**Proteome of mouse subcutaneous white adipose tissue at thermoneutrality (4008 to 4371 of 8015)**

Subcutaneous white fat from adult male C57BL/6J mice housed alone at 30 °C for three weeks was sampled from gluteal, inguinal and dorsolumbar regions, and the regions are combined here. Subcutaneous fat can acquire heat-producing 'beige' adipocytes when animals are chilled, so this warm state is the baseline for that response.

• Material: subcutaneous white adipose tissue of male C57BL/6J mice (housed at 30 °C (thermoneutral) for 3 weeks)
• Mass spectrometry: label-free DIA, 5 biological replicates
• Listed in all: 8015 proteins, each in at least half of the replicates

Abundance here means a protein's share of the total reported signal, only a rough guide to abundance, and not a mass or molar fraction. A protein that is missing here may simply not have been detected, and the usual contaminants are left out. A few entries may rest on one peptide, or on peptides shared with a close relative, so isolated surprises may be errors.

| rank | gene | protein id | share (ppm) |
| --- | --- | --- | --- |
| 4008 | Fto | Q8BGW1 | 14 |
| 4009 | B3glct | Q8BHT6 | 14 |
| 4010 | Ube4a | E9Q735 | 14 |
| 4011 | Itfg1 | Q99KW9 | 14 |
| 4012 | Chpf | Q6IQX7 | 14 |
| 4013 | Mcat | Q8R3F5 | 14 |
| 4014 | Mboat7 | Q8CHK3 | 14 |
| 4015 | Pxk | Q8BX57 | 14 |
| 4016 | Pacsin3 | Q99JB8 | 14 |
| 4017 | Cd82 | P40237 | 14 |
| 4018 | Arhgap25 | Q8BYW1 | 14 |
| 4019 | Syne2 | Q6ZWQ0 | 14 |
| 4020 | Abcf3 | Q8K268 | 14 |
| 4021 | Golga2 | Q921M4 | 14 |
| 4022 | Slc15a4 | Q91W98 | 14 |
| 4023 | P01729 | P01729 | 14 |
| 4024 | Pom121 | Q8K3Z9 | 14 |
| 4025 | Necap1 | Q9CR95 | 14 |
| 4026 | Bcar1 | Q61140 | 14 |
| 4027 | Cwc15 | Q9JHS9 | 14 |
| 4028 | Agrn | A2ASQ1 | 14 |
| 4029 | Proc | P33587 | 14 |
| 4030 | Mapk9 | Q9WTU6 | 14 |
| 4031 | Htt | P42859 | 14 |
| 4032 | Stx16 | Q8BVI5 | 14 |
| 4033 | Usp10 | P52479 | 14 |
| 4034 | Hspb2 | Q99PR8 | 14 |
| 4035 | Nrf1 | Q9WU00 | 14 |
| 4036 | Mon2 | Q80TL7 | 14 |
| 4037 | Fmc1 | Q9CR13 | 14 |
| 4038 | Trim21 | Q62191 | 14 |
| 4039 | Pip4p2 | Q9CZX7 | 14 |
| 4040 | Ube2a | Q9Z255 | 14 |
| 4041 | Abcb10 | Q9JI39 | 14 |
| 4042 | Dpp9 | Q8BVG4 | 14 |
| 4043 | Mtif2 | Q91YJ5 | 14 |
| 4044 | Ucp1 | P12242 | 14 |
| 4045 | Hck | P08103 | 14 |
| 4046 | Mob3a | Q8BSU7 | 14 |
| 4047 | Sdf4 | Q61112 | 14 |
| 4048 | Pdlim2 | Q8R1G6 | 14 |
| 4049 | Rnasel | Q05921 | 14 |
| 4050 | Gripap1 | Q8VD04 | 14 |
| 4051 | Ppp1r21 | Q3TDD9 | 14 |
| 4052 | Ctnnbl1 | Q9CWL8 | 14 |
| 4053 | Q3UE31 | Q3UE31 | 14 |
| 4054 | Oga | Q9EQQ9 | 14 |
| 4055 | Crocc2 | F6XLV1 | 14 |
| 4056 | Ikzf1 | Q03267 | 14 |
| 4057 | Cert1 | Q9EQG9 | 14 |
| 4058 | Reps1 | O54916 | 14 |
| 4059 | Crtap | Q9CYD3 | 14 |
| 4060 | Bpnt2 | Q80V26 | 14 |
| 4061 | Serhl | Q9EPB5 | 14 |
| 4062 | Birc6 | O88738 | 14 |
| 4063 | Ube2g1 | P62254 | 14 |
| 4064 | Dipk2a | Q3USZ8 | 14 |
| 4065 | Casp7 | P97864 | 13 |
| 4066 | Msln | Q61468 | 13 |
| 4067 | Smpdl3a | P70158 | 13 |
| 4068 | Plcl1 | Q3USB7 | 13 |
| 4069 | Pip4p1 | Q3TWL2 | 13 |
| 4070 | Mcur1 | Q9CXD6 | 13 |
| 4071 | Myct1 | Q8R411 | 13 |
| 4072 | Hspbp1 | Q99P31 | 13 |
| 4073 | Myo1e/Myo1f | E9Q634 | 13 |
| 4074 | Abcb8 | Q9CXJ4 | 13 |
| 4075 | Tfe3/Tfeb | Q64092 | 13 |
| 4076 | Rnase4 | Q9JJH1 | 13 |
| 4077 | Ctps1 | P70698 | 13 |
| 4078 | Polr2h | Q923G2 | 13 |
| 4079 | Ccdc71 | Q8VEG0 | 13 |
| 4080 | Wdr11 | Q8K1X1 | 13 |
| 4081 | Adgrf5 | G5E8Q8 | 13 |
| 4082 | Svip | Q3UZP4 | 13 |
| 4083 | Trim54 | Q9ERP3 | 13 |
| 4084 | Tmem9b | Q9JJR8 | 13 |
| 4085 | Numbl/Numb | O08919 | 13 |
| 4086 | Exoc5 | Q3TPX4 | 13 |
| 4087 | Ugt1a7 | Q6ZQM8 | 13 |
| 4088 | Cog2 | Q921L5 | 13 |
| 4089 | Smyd1 | P97443 | 13 |
| 4090 | Arglu1 | Q3UL36 | 13 |
| 4091 | Cnih4 | Q9CX13 | 13 |
| 4092 | Pcif1 | P59114 | 13 |
| 4093 | Nup107 | Q8BH74 | 13 |
| 4094 | Zeb2 | Q9R0G7 | 13 |
| 4095 | Ppcdc | Q8BZB2 | 13 |
| 4096 | Vps26c | O35075 | 13 |
| 4097 | Smim11 | Q99J19 | 13 |
| 4098 | Sigirr | Q9JLZ8 | 13 |
| 4099 | Gtf2f2 | Q8R0A0 | 13 |
| 4100 | Unc119 | Q9Z2R6 | 13 |
| 4101 | Commd6 | Q3V4B5 | 13 |
| 4102 | Npm3 | Q9CPP0 | 13 |
| 4103 | Ccdc69 | Q3TCJ8 | 13 |
| 4104 | Mrpl17 | Q9D8P4 | 13 |
| 4105 | Ube2l6 | Q9QZU9 | 13 |
| 4106 | Gfra2 | O08842 | 13 |
| 4107 | Cpt1b | Q924X2 | 13 |
| 4108 | Rap2a | Q80ZJ1 | 13 |
| 4109 | Ganc | Q8BVW0 | 13 |
| 4110 | Mrps25 | Q9D125 | 13 |
| 4111 | Sra1 | Q80VJ2 | 13 |
| 4112 | Hfe | P70387 | 13 |
| 4113 | Thumpd3 | P97770 | 13 |
| 4114 | Pdpk1 | Q9Z2A0 | 13 |
| 4115 | Stat5b | P42232 | 13 |
| 4116 | Bicd2 | Q921C5 | 13 |
| 4117 | Dock6 | Q8VDR9 | 13 |
| 4118 | Adam32 | Q8K410 | 13 |
| 4119 | Mbd2 | Q9Z2E1 | 13 |
| 4120 | Parp9 | Q8CAS9 | 13 |
| 4121 | Hpgd | Q8VCC1 | 13 |
| 4122 | Nmnat3 | Q99JR6 | 13 |
| 4123 | Aqr | Q8CFQ3 | 13 |
| 4124 | Irf2bpl | Q8K3X4 | 13 |
| 4125 | Sh3bgrl2 | Q8BG73 | 13 |
| 4126 | Mypn/Palld | Q5DTJ9 | 13 |
| 4127 | Pctp | P53808 | 13 |
| 4128 | Fra10ac1 | Q8BP78 | 13 |
| 4129 | Stat2 | Q9WVL2 | 13 |
| 4130 | Dcun1d1 | Q9QZ73 | 13 |
| 4131 | Tmem192 | Q9CXT7 | 13 |
| 4132 | Opa3 | Q505D7 | 13 |
| 4133 | Pten | O08586 | 13 |
| 4134 | Sipa1 | P46062 | 13 |
| 4135 | Stk10 | O55098 | 13 |
| 4136 | Diablo | Q9JIQ3 | 13 |
| 4137 | Zc3h4 | Q6ZPZ3 | 13 |
| 4138 | Atpaf2 | Q91YY4 | 13 |
| 4139 | Dut | Q9CQ43 | 13 |
| 4140 | Fen1 | P39749 | 13 |
| 4141 | Wiz | O88286 | 13 |
| 4142 | Rarres2 | Q9DD06 | 13 |
| 4143 | Nfyb | P63139 | 13 |
| 4144 | Spg7 | Q3ULF4 | 13 |
| 4145 | Thoc5 | Q8BKT7 | 13 |
| 4146 | Zxdc | Q8C8V1 | 13 |
| 4147 | Pgghg | Q8BP56 | 13 |
| 4148 | Ubxn6 | Q99PL6 | 13 |
| 4149 | Bud31 | Q6PGH1 | 13 |
| 4150 | Lmod1 | Q8BVA4 | 13 |
| 4151 | Spag7 | Q7TNE3 | 13 |
| 4152 | Pde6d | O55057 | 13 |
| 4153 | Atp6ap1 | Q9R1Q9 | 13 |
| 4154 | Il4i1 | O09046 | 13 |
| 4155 | mt-Co3 | P00416 | 13 |
| 4156 | Iws1 | Q8C1D8 | 13 |
| 4157 | Yme1l1 | O88967 | 13 |
| 4158 | Mrpl13 | Q9D1P0 | 13 |
| 4159 | Trmt5 | Q9D0C4 | 13 |
| 4160 | Mrpl9 | Q99N94 | 13 |
| 4161 | Ccdc127 | Q3TC33 | 13 |
| 4162 | Hccs | P53702 | 13 |
| 4163 | Col11a1 | Q61245 | 13 |
| 4164 | Prpf31 | Q8CCF0 | 13 |
| 4165 | Fchsd1 | Q6PFY1 | 13 |
| 4166 | Lrrc40 | Q9CRC8 | 13 |
| 4167 | Gne | Q91WG8 | 13 |
| 4168 | Smpd2 | O70572 | 13 |
| 4169 | L2hgdh | Q91YP0 | 13 |
| 4170 | Myef2 | Q8C854 | 13 |
| 4171 | Vps39 | Q8R5L3 | 13 |
| 4172 | Snx30 | Q8CE50 | 13 |
| 4173 | Synpo | Q8CC35 | 13 |
| 4174 | Rsl1d1 | Q8BVY0 | 13 |
| 4175 | Mrps34 | Q9JIK9 | 13 |
| 4176 | Irak4 | Q8R4K2 | 13 |
| 4177 | Srgap2 | Q91Z67 | 13 |
| 4178 | Stard10 | Q9JMD3 | 13 |
| 4179 | Tcaf2 | Q921K8 | 13 |
| 4180 | Tigar | Q8BZA9 | 13 |
| 4181 | Tubal3 | Q3UX10 | 13 |
| 4182 | Gnl3l | Q6PGG6 | 13 |
| 4183 | Mpv17 | P19258 | 13 |
| 4184 | Dgat2 | Q9DCV3 | 13 |
| 4185 | Mtarc1 | Q9CW42 | 13 |
| 4186 | Wdr13 | Q91V09 | 13 |
| 4187 | Acap1 | Q8K2H4 | 13 |
| 4188 | Zw10 | O54692 | 13 |
| 4189 | Aplp2 | Q06335 | 13 |
| 4190 | Nck2 | O55033 | 13 |
| 4191 | Phkg1 | P07934 | 13 |
| 4192 | Uvrag | Q8K245 | 13 |
| 4193 | Rabl6 | Q5U3K5 | 13 |
| 4194 | Seh1l | Q8R2U0 | 13 |
| 4195 | Ssu72 | Q9CY97 | 13 |
| 4196 | Mocs1 | Q5RKZ7 | 13 |
| 4197 | Rbm47 | Q91WT8 | 13 |
| 4198 | Ifngr1 | P15261 | 13 |
| 4199 | Ly6a | P05533 | 13 |
| 4200 | Gpsm3 | Q3U1Z5 | 13 |
| 4201 | Ptgis | O35074 | 13 |
| 4202 | Gmpr | Q9DCZ1 | 13 |
| 4203 | Thtpa | Q8JZL3 | 13 |
| 4204 | Kif21b | Q9QXL1 | 13 |
| 4205 | Pgm2l1 | Q8CAA7 | 13 |
| 4206 | Pacs1 | Q8K212 | 13 |
| 4207 | Gmeb2 | P58929 | 13 |
| 4208 | Alpl | P09242 | 13 |
| 4209 | Msrb2 | Q78J03 | 13 |
| 4210 | Gcat | O88986 | 13 |
| 4211 | Anapc5 | Q8BTZ4 | 13 |
| 4212 | Mrpl4 | Q9DCU6 | 13 |
| 4213 | Polr2g | P62488 | 13 |
| 4214 | Itch | Q8C863 | 13 |
| 4215 | Myo5a | Q99104 | 13 |
| 4216 | Gpat4 | Q8K2C8 | 13 |
| 4217 | Prkca/Prkcb | P20444 | 13 |
| 4218 | Gab1 | Q9QYY0 | 13 |
| 4219 | Ralgapb | Q8BQZ4 | 13 |
| 4220 | Gnl1 | P36916 | 13 |
| 4221 | Cog7 | Q3UM29 | 13 |
| 4222 | Tcf3/Tcf4/Tcf12 | P15806 | 13 |
| 4223 | Sirt5 | Q8K2C6 | 13 |
| 4224 | Ces3a/Ces3b | Q63880 | 13 |
| 4225 | Fbxo7 | Q3U7U3 | 13 |
| 4226 | Tbcel | Q8C5W3 | 13 |
| 4227 | Dpf2 | Q61103 | 13 |
| 4228 | Bccip | Q9CWI3 | 13 |
| 4229 | Dtd2 | Q8BHA3 | 13 |
| 4230 | Letmd1 | Q924L1 | 13 |
| 4231 | Chl1 | P70232 | 13 |
| 4232 | Ctso | Q8BM88 | 13 |
| 4233 | Rabggtb | P53612 | 13 |
| 4234 | Pgam5 | Q8BX10 | 13 |
| 4235 | Pcmtd1 | P59913 | 13 |
| 4236 | Tmed1 | Q3V009 | 13 |
| 4237 | Tecpr1 | Q80VP0 | 12 |
| 4238 | Nup43 | P59235 | 12 |
| 4239 | Tmod1 | P49813 | 12 |
| 4240 | Abca8b | Q8K440 | 12 |
| 4241 | Kif1c/Kif1b | O35071 | 12 |
| 4242 | Lpar1 | P61793 | 12 |
| 4243 | Dock8 | Q8C147 | 12 |
| 4244 | Pdcl | Q9DBX2 | 12 |
| 4245 | Drg1 | P32233 | 12 |
| 4246 | Fcn1 | O70165 | 12 |
| 4247 | Pitpnm1 | O35954 | 12 |
| 4248 | Adar | Q99MU3 | 12 |
| 4249 | Eml1 | Q05BC3 | 12 |
| 4250 | Irak1 | Q62406 | 12 |
| 4251 | P01654 | P01654 | 12 |
| 4252 | Ppig | A2AR02 | 12 |
| 4253 | Abhd10 | Q6PE15 | 12 |
| 4254 | Igkv5-48 | P01642 | 12 |
| 4255 | Srpra | Q9DBG7 | 12 |
| 4256 | Cnot10 | Q8BH15 | 12 |
| 4257 | Q8C5K5 | Q8C5K5 | 12 |
| 4258 | Pigk | Q9CXY9 | 12 |
| 4259 | C1qtnf5 | Q8K479 | 12 |
| 4260 | Gosr1 | O88630 | 12 |
| 4261 | Masp1 | P98064 | 12 |
| 4262 | Cpsf1 | Q9EPU4 | 12 |
| 4263 | Amy1/Amy2a5 | P00687 | 12 |
| 4264 | Bspry | Q80YW5 | 12 |
| 4265 | Cacnb1 | Q8R3Z5 | 12 |
| 4266 | Itgb3 | O54890 | 12 |
| 4267 | Gopc | Q8BH60 | 12 |
| 4268 | Irf9 | Q61179 | 12 |
| 4269 | Dtnb/Dtna | O70585 | 12 |
| 4270 | Tmem143 | Q8VD26 | 12 |
| 4271 | Asap1 | Q9QWY8 | 12 |
| 4272 | Ptpn23 | Q6PB44 | 12 |
| 4273 | Cdkn2aip | Q8BI72 | 12 |
| 4274 | Nacc1 | Q7TSZ8 | 12 |
| 4275 | Ppp6c | Q9CQR6 | 12 |
| 4276 | Mipep | A6H611 | 12 |
| 4277 | Lcp2 | Q60787 | 12 |
| 4278 | Toe1 | Q9D2E2 | 12 |
| 4279 | Mrps31 | Q61733 | 12 |
| 4280 | Cstf1 | Q99LC2 | 12 |
| 4281 | Nudt12 | Q9DCN1 | 12 |
| 4282 | Cnot9 | Q9JKY0 | 12 |
| 4283 | Pros1 | Q08761 | 12 |
| 4284 | Ttc5 | Q99LG4 | 12 |
| 4285 | Ctdspl/Ctdsp1 | P58465 | 12 |
| 4286 | Mrpl49 | Q9CQ40 | 12 |
| 4287 | Mrps5 | Q99N87 | 12 |
| 4288 | Frmd8 | Q3UFK8 | 12 |
| 4289 | Cers5 | Q9D6K9 | 12 |
| 4290 | Cyp51a1 | Q8K0C4 | 12 |
| 4291 | Ubxn7 | Q6P5G6 | 12 |
| 4292 | Prkag1 | O54950 | 12 |
| 4293 | Rab3a | P63011 | 12 |
| 4294 | Smim15 | Q3UTD9 | 12 |
| 4295 | Golga5 | Q9QYE6 | 12 |
| 4296 | Igfbp4 | P47879 | 12 |
| 4297 | Ssc5d | Q8BV57 | 12 |
| 4298 | Vldlr | P98156 | 12 |
| 4299 | Vipas39 | Q8BGQ1 | 12 |
| 4300 | Kcnab2 | P62482 | 12 |
| 4301 | Ppp1r8 | Q8R3G1 | 12 |
| 4302 | Arfgap3 | Q9D8S3 | 12 |
| 4303 | Xrcc5 | P27641 | 12 |
| 4304 | Mcmbp | Q8R3C0 | 12 |
| 4305 | Vps33b | P59016 | 12 |
| 4306 | Col6a4 | A2AX52 | 12 |
| 4307 | Lonp2 | Q9DBN5 | 12 |
| 4308 | RO60 | O08848 | 12 |
| 4309 | Rabac1 | Q9Z0S9 | 12 |
| 4310 | Clptm1l | Q8BXA5 | 12 |
| 4311 | Fntb | Q8K2I1 | 12 |
| 4312 | Cpox | P36552 | 12 |
| 4313 | Msrb1 | Q9JLC3 | 12 |
| 4314 | Atp9a | O70228 | 12 |
| 4315 | Nelfb | Q8C4Y3 | 12 |
| 4316 | Micos10 | Q7TNS2 | 12 |
| 4317 | Brcc3 | P46737 | 12 |
| 4318 | Ifit1 | Q64282 | 12 |
| 4319 | Eif4ebp1 | Q60876 | 12 |
| 4320 | Prpf6 | Q91YR7 | 12 |
| 4321 | Uckl1 | Q91YL3 | 12 |
| 4322 | Cdc23 | Q8BGZ4 | 12 |
| 4323 | Gng11 | P61953 | 12 |
| 4324 | Bri3bp | Q8BXV2 | 12 |
| 4325 | Parn | Q8VDG3 | 12 |
| 4326 | Psen1 | P49769 | 12 |
| 4327 | Wdr43 | Q6ZQL4 | 12 |
| 4328 | Dynlt1 | P51807 | 12 |
| 4329 | Vcpip1 | Q8CDG3 | 12 |
| 4330 | Exoc6b | A6H5Z3 | 12 |
| 4331 | Syne1 | Q6ZWR6 | 12 |
| 4332 | Tmem87a | Q8BXN9 | 12 |
| 4333 | B4galt1 | P15535 | 12 |
| 4334 | Rbpms2/Rbpms | Q8VC52 | 12 |
| 4335 | Cog5 | Q8C0L8 | 12 |
| 4336 | Fkbp14 | P59024 | 12 |
| 4337 | Cog4 | Q8R1U1 | 12 |
| 4338 | Hhatl | Q9D1G3 | 12 |
| 4339 | Rab23 | P35288 | 12 |
| 4340 | Trappc2 | Q9CQP2 | 12 |
| 4341 | Ivns1abp | Q920Q8 | 12 |
| 4342 | Pde12 | Q3TIU4 | 12 |
| 4343 | Mif4gd | Q3UBZ5 | 12 |
| 4344 | Rhag | Q9QUT0 | 12 |
| 4345 | Plcb1 | Q9Z1B3 | 12 |
| 4346 | Tor2a | Q8R1J9 | 12 |
| 4347 | B3gat3 | P58158 | 12 |
| 4348 | Eif2ak2 | Q03963 | 12 |
| 4349 | Becn1 | O88597 | 12 |
| 4350 | Fgfr1op2 | Q9CRA9 | 12 |
| 4351 | Sema4a | Q62178 | 12 |
| 4352 | Fam3c | Q91VU0 | 12 |
| 4353 | Prkd2 | Q8BZ03 | 12 |
| 4354 | Commd1 | Q8K4M5 | 12 |
| 4355 | Zfand6 | Q9DCH6 | 12 |
| 4356 | Lars2 | Q8VDC0 | 12 |
| 4357 | Irgm2 | A0A140LIF8 | 12 |
| 4358 | Sgtb | Q8VD33 | 12 |
| 4359 | P01851 | P01851 | 12 |
| 4360 | Tns3 | Q5SSZ5 | 12 |
| 4361 | Cd180 | Q62192 | 12 |
| 4362 | Tor3a | Q9ER38 | 12 |
| 4363 | Ago1 | Q8CJG1 | 12 |
| 4364 | Cstf3 | Q99LI7 | 12 |
| 4365 | Col12a1 | Q60847 | 12 |
| 4366 | Inppl1 | Q6P549 | 12 |
| 4367 | Fam50a | Q9WV03 | 12 |
| 4368 | Pkn2 | Q8BWW9 | 12 |
| 4369 | Syf2 | Q9D198 | 12 |
| 4370 | Aida | Q8C4Q6 | 12 |
| 4371 | Rab13 | Q9DD03 | 12 |